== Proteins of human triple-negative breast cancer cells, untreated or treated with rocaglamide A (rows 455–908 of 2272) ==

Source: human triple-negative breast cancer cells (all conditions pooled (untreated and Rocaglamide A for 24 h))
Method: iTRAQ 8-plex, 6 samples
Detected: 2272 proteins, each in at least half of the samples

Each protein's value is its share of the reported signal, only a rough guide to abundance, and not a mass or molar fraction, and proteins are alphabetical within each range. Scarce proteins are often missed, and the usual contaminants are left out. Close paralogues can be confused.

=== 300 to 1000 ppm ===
ACO2
ADK
AKR1B1
ALYREF
ANP32A
APEX1
ARPC3
C1QBP
CALD1
CALU
CNN2
COPB2
CPNE3
CYB5R3
DDAH1
DDX1
DDX39A
DIAPH1
DPYSL2
DSTN
ECPAS
EIF3D
EIF3M
EIF4B
EIF5B
EIF6
ESYT1
FAU
FH
GLOD4
GNL3
GSTM3
HADHB
HNRNPDL
HUWE1
KHDRBS1
KIF5B
LGALS3
LTA4H
LUC7L2
MIF
NCAPD2
NSUN2
NUDT5
PAFAH1B2
PDHB
PEA15
PFAS
PGM2
PLS3
PSMA7/PSMA8
PSMD8
PSME3
PYGB
RANBP1
RAP1B/RAP1BL/RAP1A
RBMX/RBMXL1
RPA1
RPL24
RPL27
RPL27A
RPL30
RPN2
RPS27/RPS27L
RSL1D1
SARS1
SBDS
SERPINB1
SF3B1
SNRPG/SNRPGP15
SRP14
SRSF3
SSBP1
SSR1
SUPT16H
TRA2B
TXNDC17
U2AF1
XPO5
YBX1

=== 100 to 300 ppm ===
AASDHPPT
ABCE1
ABCF1
ABCF2
ABHD14B
ACADM
ACADVL
ACAT2
ACOT7
ACOT9
ACTR1A
ADH5
ADSL
ADSS2
AHSA1
AIMP2
AIP
ALCAM
ALDH18A1
ANP32B
ANP32E
AP1G1
AP3D1
API5
APMAP
ARF6
ARHGAP1
ARHGDIB
ARHGEF2
ARPC4
ASNS
ATL3
ATOX1
ATP2A2
ATP5F1C
ATP5PO
ATP6V1A
BAG2
BAG3
BAG6
BCCIP
BLVRA
BRIX1
C11orf68
CAND1
CAPN1
CAPZB
CAST
CAVIN3
CBX3
CCAR2
CD2AP
CDC37
CDC42
CDK1
CDV3
CHD4/CHD5
CHORDC1
CMSS1
CNBP
CNP
COPE
CORO1B
COTL1
COX4I1
CPOX
CPSF3
CRTAP
CSDE1
CSNK2A1/CSNK2A3
CSNK2B
CSRP1
CTTN
CUTA
CYFIP1
DBI
DCPS
DCTN1
DCTN2
DDOST
DDX17
DDX18
DDX46
DLAT
DLST
DNAJA1
DNAJA2
DNM1L
DNM2
DPM1
DPP3
DRG1
DUT
DYNC1LI1
DYNLL1/DYNLL2
DYNLRB1/DYNLRB2
ECHS1
ECI2
EEF1E1
EFHD2/EFHD1
EGFR
EHD2
EIF1
EIF2A
EIF2B1
EIF2S2
EIF3G
EIF3H
EIF3J
EIF3K
EIF4A2
EIF5
ELOB
EPHA2
ERH
ERLIN1
ESD
ETF1
F3
FABP5
FARSB
FBL
FEN1
FKBP4
FLII
FUBP1
FXR1
GBE1
GCLM
GEMIN5
GET3
GMPS
GNB1
GNB2
GPD2
GRPEL1
GSPT1
GSR
GSTK1
GTPBP4
GVINP1
HARS1
HAT1
HDAC2
HDGF
HM13
HMGB2
HNRNPA3
HNRNPH3
HNRNPUL1
IARS2
IDH3A
IMMT
INF2
IPO9
ITGA6
JPT1
KHSRP
KLC1
KPNA3
KPNA6
LAMP1
LIMA1
LMAN2
LMNB2
LONP1
LRRC47
LSM2
LSM3
MAPK1/MAPK3
MARCKS
MARS1
MAT2A
MAT2B
MBOAT7
MCM3
MCM4
MCM5
MCM6
MCM7
MCTS1
METAP2
MKI67
MMS19
MRPL12
MRPS27
MT-CO2
MT1E
MTCH2
MVP
MYBBP1A
MYDGF
MYH10
NAA15
NANS
NAP1L4
NAPA
NARS1
NASP
NAT10
NCAPG
NDUFA4
NDUFA9
NEDD4L
NNMT
NNT
NOMO2/NOMO1/NOMO3
NOP56
NOP58
NPLOC4
NUDC
NUDCD1
NUDT21
NUP155
NUP205
OGDH
OXSR1
PABPC4
PAFAH1B1
PAFAH1B3
PAK2
PAPSS2
PCBP2
PCMT1
PDCD6
PDHA1
PDLIM1
PFDN2
PFDN5
PFDN6
PFKL
PGRMC2
PNP
PODXL
POFUT1
PPIF
PPP1CB
PPP2CA/PPP2CB
PPP2R5D
PPP5C
PRDX4
PRPF40A
PSMA2
PSMB2
PSMB5
PSMB6
PSMB7
PSMC6
PSMD12
PSMD6
PSMD7
PSME2
PSPC1
PTGES3
PTMA
PTPA
PTPN1
PUF60
PYCR2
RAB14
RAB18
RAB2A/RAB2B
RAB5C
RAB6A/RAB6B/RAB39A
RAD23B
RANBP2
RANBP3
RANGAP1
RBM14
RBM39
RBM4/RBM4B
RDX
RHEB
RIC8A
RNPEP
RPA3
RPL32
RPL35
RPS24
RPS28
RRBP1
RRM1
RTCA
SAFB
SCP2
SDHA
SEC22B
SEC23A
SEPTIN2
SEPTIN7
SERBP1
SERPINB6
SERPINE1
SF3A1
SF3A3
SF3B2
SFN
SFXN1
SGTA
SH3BGRL3
SH3GLB1
SKP1
SLC1A5
SLC25A5
SLC29A1
SLC7A5
SLIRP
SMC1A
SMU1
SNRNP70
SNRPA
SNRPD2
SNRPE
SNU13
SPR
SQSTM1
SRI
SRP68
SRP72
SRP9
SRRT
SRSF11
SRSF7
STAT1
STOML2
SUCLG1
SURF4
TAF15
TAP2
TARDBP
TBCA
TECR
TJP2
TM9SF2
TM9SF3
TMED10
TMEM43
TMX1
TMX3
TOMM34
TOMM40
TOMM70
TPM3
TPP2
TRIM25
TRMT112
TSPO
TSR1
TTC4
TTLL12
TYMS
UBE2C
UBE2I
UBE2K
UBE2L3
UBQLN1
UBR4
UGP2
UNC13D
UPF1
UQCRC1
USP14
USP5
VAT1
VDAC3
VPS4A/VPS4B
VRK1
WARS1
WDR43
XRN2
YARS1
YBX3
YWHAH
ZC3H15